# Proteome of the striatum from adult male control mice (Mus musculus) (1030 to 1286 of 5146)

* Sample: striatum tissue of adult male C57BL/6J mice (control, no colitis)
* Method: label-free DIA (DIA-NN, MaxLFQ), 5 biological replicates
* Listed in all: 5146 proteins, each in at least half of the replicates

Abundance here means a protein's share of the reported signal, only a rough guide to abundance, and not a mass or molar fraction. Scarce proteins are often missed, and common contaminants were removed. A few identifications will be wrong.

| symbol | protein | amount (ppm) |
| --- | --- | --- |
| Eif3i | Eukaryotic translation initiation factor 3 subunit I | 120 |
| Exoc7 | Exocyst complex component 7 | 120 |
| Mtmr7 | Phosphatidylinositol-3-phosphate phosphatase MTMR7 | 110 |
| Fbxo22 | F-box only protein 22 | 110 |
| Commd2 | COMM domain-containing protein 2 | 110 |
| Relch | RAB11-binding protein RELCH | 110 |
| Vars1 | Valine--tRNA ligase | 110 |
| Etfa | Electron transfer flavoprotein subunit alpha, mitochondrial | 110 |
| Gripap1 | GRIP1-associated protein 1 | 110 |
| Inpp1 | Inositol polyphosphate 1-phosphatase | 110 |
| Chm | Rab proteins geranylgeranyltransferase component A 1 | 110 |
| Wasl | Actin nucleation-promoting factor WASL | 110 |
| Osbpl2 | Oxysterol-binding protein-related protein 2 | 110 |
| H4c1 | Histone H4 | 110 |
| Hnmt | Histamine N-methyltransferase | 110 |
| Ggct | Gamma-glutamylcyclotransferase | 110 |
| Tnpo1 | Transportin-1 | 110 |
| Plec | Plectin | 110 |
| Fahd2a | Oxaloacetate tautomerase Fahd2a, mitochondrial | 110 |
| Htt | Huntingtin | 110 |
| Myl6 | Myosin light polypeptide 6 | 110 |
| S100b | Protein S100-B | 110 |
| Pgrmc1 | Membrane-associated progesterone receptor component 1 | 110 |
| Gsk3a | Glycogen synthase kinase-3 alpha | 110 |
| Trappc2l | Trafficking protein particle complex subunit 2-like protein | 110 |
| Gmppb | Mannose-1-phosphate guanylyltransferase catalytic subunit beta | 110 |
| Tsnax | Translin-associated protein X | 110 |
| Tsg101 | Tumor susceptibility gene 101 protein | 110 |
| Eif3l | Eukaryotic translation initiation factor 3 subunit L | 110 |
| Dlg3 | Disks large homolog 3 | 110 |
| Ivd | Isovaleryl-CoA dehydrogenase, mitochondrial | 110 |
| Serbp1 | SERPINE1 mRNA-binding protein 1 | 110 |
| Eif3d | Eukaryotic translation initiation factor 3 subunit D | 110 |
| Cdk5 | Cyclin-dependent kinase 5 | 110 |
| Ipo5 | Importin-5 | 110 |
| Nfs1 | Cysteine desulfurase | 110 |
| Arf3/Arf1 | ADP-ribosylation factor 3 | 110 |
| Api5 | Apoptosis inhibitor 5 | 110 |
| Atp2b1 | Plasma membrane calcium-transporting ATPase 1 | 110 |
| Hdhd2 | Haloacid dehalogenase-like hydrolase domain-containing protein 2 | 110 |
| Mtap | S-methyl-5'-thioadenosine phosphorylase | 110 |
| Vps11 | Vacuolar protein sorting-associated protein 11 homolog | 110 |
| Rnh1 | Ribonuclease inhibitor | 110 |
| Nae1 | NEDD8-activating enzyme E1 regulatory subunit | 110 |
| Huwe1 | E3 ubiquitin-protein ligase HUWE1 | 110 |
| Etf1 | Eukaryotic peptide chain release factor subunit 1 | 110 |
| Tppp3 | Tubulin polymerization-promoting protein family member 3 | 110 |
| Rexo2 | Oligoribonuclease, mitochondrial | 110 |
| Rnmt | mRNA cap guanine-N(7) methyltransferase | 110 |
| Rpl19 | Large ribosomal subunit protein eL19 | 110 |
| Nrbp2 | Nuclear receptor-binding protein 2 | 110 |
| Dctn4 | Dynactin subunit 4 | 110 |
| Pdcd6ip | Programmed cell death 6-interacting protein | 110 |
| Tardbp | TAR DNA-binding protein 43 | 110 |
| Prkar2a | cAMP-dependent protein kinase type II-alpha regulatory subunit | 110 |
| P4hb | Protein disulfide-isomerase | 110 |
| Arhgdib | Rho GDP-dissociation inhibitor 2 | 110 |
| Upf1 | Regulator of nonsense transcripts 1 | 110 |
| Prepl | Prolyl endopeptidase-like | 110 |
| Diras1 | GTP-binding protein Di-Ras1 | 110 |
| Scai | Protein SCAI | 110 |
| Lin7a | Protein lin-7 homolog A | 110 |
| Ankmy2 | Ankyrin repeat and MYND domain-containing protein 2 | 110 |
| Slc6a11 | Sodium- and chloride-dependent GABA transporter 3 | 110 |
| Cmpk2 | UMP-CMP kinase 2, mitochondrial | 110 |
| Epm2aip1 | EPM2A-interacting protein 1 | 110 |
| Abi2 | Abl interactor 2 | 110 |
| Nono | Non-POU domain-containing octamer-binding protein | 110 |
| Rdx | Radixin | 110 |
| Btbd17 | BTB/POZ domain-containing protein 17 | 100 |
| Tpd52l2 | Tumor protein D54 | 100 |
| Acsbg1 | Long-chain-fatty-acid--CoA ligase ACSBG1 | 100 |
| Ak5 | Adenylate kinase isoenzyme 5 | 100 |
| Vta1 | Vacuolar protein sorting-associated protein VTA1 homolog | 100 |
| Ntm | Neurotrimin | 100 |
| Prkcsh | Glucosidase 2 subunit beta | 100 |
| Myef2 | Myelin expression factor 2 | 100 |
| Csde1 | Cold shock domain-containing protein E1 | 100 |
| Kif3a | Kinesin-like protein KIF3A | 100 |
| Snx4 | Sorting nexin-4 | 100 |
| Cnn3 | Calponin-3 | 100 |
| Psph | Phosphoserine phosphatase | 100 |
| Ppp1r9b | Neurabin-2 | 100 |
| Clip2 | CAP-Gly domain-containing linker protein 2 | 100 |
| Copg1 | Coatomer subunit gamma-1 | 100 |
| Cdc42bpb | Serine/threonine-protein kinase MRCK beta | 100 |
| Fam98b | Protein FAM98B | 100 |
| Arrb1 | Beta-arrestin-1 | 100 |
| Picalm | Phosphatidylinositol-binding clathrin assembly protein | 100 |
| Efl1 | Elongation factor-like GTPase 1 | 100 |
| Oxsr1 | Serine/threonine-protein kinase OSR1 | 100 |
| Skic8 | Superkiller complex protein 8 | 100 |
| Ezr | Ezrin | 100 |
| Mthfd1 | C-1-tetrahydrofolate synthase, cytoplasmic | 100 |
| Pmpca | Mitochondrial-processing peptidase subunit alpha | 100 |
| Pmpcb | Mitochondrial-processing peptidase subunit beta | 100 |
| Xpnpep1 | Xaa-Pro aminopeptidase 1 | 100 |
| Armt1 | Damage-control phosphatase ARMT1 | 100 |
| Dclk2 | Serine/threonine-protein kinase DCLK2 | 100 |
| Plin3 | Perilipin-3 | 100 |
| Dhx15 | ATP-dependent RNA helicase DHX15 | 100 |
| Rab3gap2 | Rab3 GTPase-activating protein non-catalytic subunit | 100 |
| Sf3b2 | Splicing factor 3B subunit 2 | 100 |
| Sirt2 | NAD-dependent protein deacetylase sirtuin-2 | 100 |
| Uba5 | Ubiquitin-like modifier-activating enzyme 5 | 100 |
| Mccc1 | Methylcrotonoyl-CoA carboxylase subunit alpha, mitochondrial | 100 |
| Brsk1 | Serine/threonine-protein kinase BRSK1 | 100 |
| Braf | Serine/threonine-protein kinase B-raf | 100 |
| Anln | Anillin | 100 |
| Dnajb4 | DnaJ homolog subfamily B member 4 | 100 |
| Ide | Insulin-degrading enzyme | 100 |
| Eif4g2 | Eukaryotic translation initiation factor 4 gamma 2 | 100 |
| 2010300C02Rik | RIKEN cDNA 2010300C02 gene | 100 |
| Pzp | Pregnancy zone protein | 100 |
| Gucy1a1 | Guanylate cyclase soluble subunit alpha-1 | 100 |
| Cct4 | T-complex protein 1 subunit delta | 100 |
| Acadvl | Very long-chain specific acyl-CoA dehydrogenase, mitochondrial | 100 |
| Rraga | Ras-related GTP-binding protein A | 100 |
| Eea1 | Early endosome antigen 1 | 100 |
| Mical3 | [F-actin]-monooxygenase MICAL3 | 99 |
| Pa2g4 | Proliferation-associated protein 2G4 | 99 |
| Cpne6 | Copine-6 | 99 |
| Aarsd1 | Alanyl-tRNA editing protein Aarsd1 | 99 |
| Nudt2 | Bis(5'-nucleosyl)-tetraphosphatase [asymmetrical] | 99 |
| Anp32e | Acidic leucine-rich nuclear phosphoprotein 32 family member E | 99 |
| Dpp6 | A-type potassium channel modulatory protein DPP6 | 99 |
| Hnrnpll | Heterogeneous nuclear ribonucleoprotein L-like | 99 |
| Eml1 | Echinoderm microtubule-associated protein-like 1 | 99 |
| Cfl2 | Cofilin-2 | 98 |
| Kyat3 | Kynurenine--oxoglutarate transaminase 3 | 98 |
| Acad9 | Complex I assembly factor ACAD9, mitochondrial | 98 |
| Lsm8 | U6 snRNA-associated Sm-like protein LSm8 | 98 |
| Armc6 | Armadillo repeat-containing protein 6 | 98 |
| Mark2 | Serine/threonine-protein kinase MARK2 | 97 |
| Cog6 | Conserved oligomeric Golgi complex subunit 6 | 97 |
| Ilf2 | Interleukin enhancer-binding factor 2 | 97 |
| Ptpn23 | Tyrosine-protein phosphatase non-receptor type 23 | 97 |
| Tceal3 | Transcription elongation factor A protein-like 3 | 97 |
| Rab4b | Ras-related protein Rab-4B | 97 |
| Pdcd6 | Programmed cell death protein 6 | 97 |
| Galk1 | Galactokinase | 97 |
| Get4 | Golgi to ER traffic protein 4 homolog | 97 |
| Bphl | Serine hydrolase BPHL | 97 |
| Arl1 | ADP-ribosylation factor-like protein 1 | 97 |
| Aldh1b1 | Aldehyde dehydrogenase X, mitochondrial | 97 |
| Inpp4a | Inositol polyphosphate-4-phosphatase type I A | 97 |
| Pepd | Xaa-Pro dipeptidase | 97 |
| Psme1 | Proteasome activator complex subunit 1 | 96 |
| Nsmf | NMDA receptor synaptonuclear signaling and neuronal migration factor | 96 |
| Naca | Nascent polypeptide-associated complex subunit alpha, muscle-specific form | 96 |
| Ubr4 | E3 ubiquitin-protein ligase UBR4 | 96 |
| Arpc5 | Actin-related protein 2/3 complex subunit 5 | 96 |
| Eps15l1 | Epidermal growth factor receptor substrate 15-like 1 | 96 |
| Tubg1 | Tubulin gamma-1 chain | 96 |
| Exoc3 | Exocyst complex component 3 | 96 |
| Plcl2 | Inactive phospholipase C-like protein 2 | 96 |
| Fam114a2 | Protein FAM114A2 | 95 |
| Pygl | Glycogen phosphorylase, liver form | 95 |
| Aamdc | Mth938 domain-containing protein | 95 |
| Eif2s2 | Eukaryotic translation initiation factor 2 subunit 2 | 95 |
| Snx5 | Sorting nexin-5 | 95 |
| Eef1b | Elongation factor 1-beta | 95 |
| Uba2 | SUMO-activating enzyme subunit 2 | 95 |
| Rangap1 | Ran GTPase-activating protein 1 | 95 |
| Arfip2 | Arfaptin-2 | 95 |
| Copz1 | Coatomer subunit zeta-1 | 95 |
| Prkar1a | cAMP-dependent protein kinase type I-alpha regulatory subunit | 95 |
| Itsn1 | Intersectin-1 | 95 |
| Gart | Trifunctional purine biosynthetic protein adenosine-3 | 95 |
| Cul1 | Cullin-1 | 94 |
| Nudt10/Nudt11 | Diphosphoinositol polyphosphate phosphohydrolase 3-alpha | 94 |
| Blmh | Bleomycin hydrolase | 94 |
| Fhl1 | Four and a half LIM domains protein 1 | 94 |
| Ephx2 | Bifunctional epoxide hydrolase 2 | 94 |
| Epdr1 | Mammalian ependymin-related protein 1 | 94 |
| Arhgef2 | Rho guanine nucleotide exchange factor 2 | 94 |
| Ado | 2-aminoethanethiol dioxygenase | 94 |
| Ddx3x | ATP-dependent RNA helicase DDX3X | 94 |
| Gbe1 | 1,4-alpha-glucan-branching enzyme | 94 |
| Pacsin2 | Protein kinase C and casein kinase substrate in neurons protein 2 | 94 |
| Igsf8 | Immunoglobulin superfamily member 8 | 93 |
| Hgs | Hepatocyte growth factor-regulated tyrosine kinase substrate | 93 |
| Pck2 | Phosphoenolpyruvate carboxykinase [GTP], mitochondrial | 93 |
| Hspa1b/Hspa1a | Heat shock 70 kDa protein 1B | 93 |
| Psmc1 | 26S proteasome regulatory subunit 4 | 93 |
| Wdr47 | WD repeat-containing protein 47 | 93 |
| Cope | Coatomer subunit epsilon | 93 |
| Rps20 | Small ribosomal subunit protein uS10 | 93 |
| Rab21 | Ras-related protein Rab-21 | 93 |
| Ap3s2 | AP-3 complex subunit sigma-2 | 93 |
| Nln | Neurolysin, mitochondrial | 93 |
| Kcnab2 | Voltage-gated potassium channel subunit beta-2 | 93 |
| Elmo2 | Engulfment and cell motility protein 2 | 93 |
| Gspt2 | Eukaryotic peptide chain release factor GTP-binding subunit ERF3B | 92 |
| Snrpa | U1 small nuclear ribonucleoprotein A | 92 |
| Fgf1 | Fibroblast growth factor 1 | 92 |
| Usp7 | Ubiquitin carboxyl-terminal hydrolase 7 | 92 |
| Gapvd1 | GTPase-activating protein and VPS9 domain-containing protein 1 | 92 |
| Bcr | Breakpoint cluster region protein | 92 |
| Mink1 | Misshapen-like kinase 1 | 92 |
| Rabif | Guanine nucleotide exchange factor MSS4 | 92 |
| Sptb | Spectrin beta chain, erythrocytic | 92 |
| G3bp2 | Ras GTPase-activating protein-binding protein 2 | 91 |
| Acbd6 | Acyl-CoA-binding domain-containing protein 6 | 91 |
| Gsdme | Gasdermin-E | 91 |
| Rcan1 | Calcipressin-1 | 91 |
| Irgq | Immunity-related GTPase family Q protein | 91 |
| Zranb2 | Zinc finger Ran-binding domain-containing protein 2 | 91 |
| Endod1 | Endonuclease domain-containing 1 protein | 91 |
| Farsa | Phenylalanine--tRNA ligase alpha subunit | 91 |
| Hadha | Trifunctional enzyme subunit alpha, mitochondrial | 91 |
| Exoc2 | Exocyst complex component 2 | 91 |
| Wnk1 | Serine/threonine-protein kinase WNK1 | 91 |
| Madd | MAP kinase-activating death domain protein | 91 |
| Kars1 | Lysine--tRNA ligase | 91 |
| Ubxn6 | UBX domain-containing protein 6 | 90 |
| Numbl | Numb-like protein | 90 |
| Tars3 | Threonine--tRNA ligase 2, cytoplasmic | 90 |
| C2cd2l | Phospholipid transfer protein C2CD2L | 90 |
| Gpt | Alanine aminotransferase 1 | 90 |
| Inf2 | Inverted formin-2 | 90 |
| Psmc6 | 26S proteasome regulatory subunit 10B | 90 |
| Pnmal2 | PNMA-like 2 | 89 |
| Atat1 | Alpha-tubulin N-acetyltransferase 1 | 89 |
| Pde10a | cAMP and cAMP-inhibited cGMP 3',5'-cyclic phosphodiesterase 10A | 89 |
| Gstk1 | Glutathione S-transferase kappa 1 | 89 |
| Sart3 | Spliceosome associated factor 3, U4/U6 recycling protein | 89 |
| Fkbp15 | FK506-binding protein 15 | 89 |
| Shroom2 | Protein Shroom2 | 89 |
| Mog | Myelin-oligodendrocyte glycoprotein | 89 |
| Vipas39 | Spermatogenesis-defective protein 39 homolog | 88 |
| Fdps | Farnesyl pyrophosphate synthase | 88 |
| Gmds | GDP-mannose 4,6 dehydratase | 88 |
| Ykt6 | Synaptobrevin homolog YKT6 | 88 |
| Spag9 | C-Jun-amino-terminal kinase-interacting protein 4 | 88 |
| Decr1 | 2,4-dienoyl-CoA reductase [(3E)-enoyl-CoA-producing], mitochondrial | 88 |
| Spred1 | Sprouty-related, EVH1 domain-containing protein 1 | 88 |
| Prrc2a | Protein PRRC2A | 88 |
| Iars1 | Isoleucine--tRNA ligase, cytoplasmic | 87 |
| Ppih | Peptidyl-prolyl cis-trans isomerase H | 87 |
| Lztfl1 | Leucine zipper transcription factor-like protein 1 | 87 |
| Naa15 | N-alpha-acetyltransferase 15, NatA auxiliary subunit | 87 |
| Myo18a | Unconventional myosin-XVIIIa | 87 |
| Cygb | Cytoglobin | 87 |
| Abcf2 | ATP-binding cassette sub-family F member 2 | 87 |
| Bckdha | 2-oxoisovalerate dehydrogenase subunit alpha, mitochondrial | 87 |
| Copg2 | Coatomer subunit gamma-2 | 87 |
| Nudcd3 | NudC domain-containing protein 3 | 87 |
| Hnrnph1 | Heterogeneous nuclear ribonucleoprotein H | 87 |
| Arsb | Arylsulfatase B | 87 |
| Hmgcs1 | Hydroxymethylglutaryl-CoA synthase, cytoplasmic | 87 |
| Paip1 | Polyadenylate-binding protein-interacting protein 1 | 87 |
| Erp29 | Endoplasmic reticulum resident protein 29 | 86 |
| Stk32c | Serine/threonine-protein kinase 32C | 86 |
| Adsl | Adenylosuccinate lyase | 86 |
| Fermt2 | Fermitin family homolog 2 | 86 |
| Gcn1 | Stalled ribosome sensor GCN1 | 86 |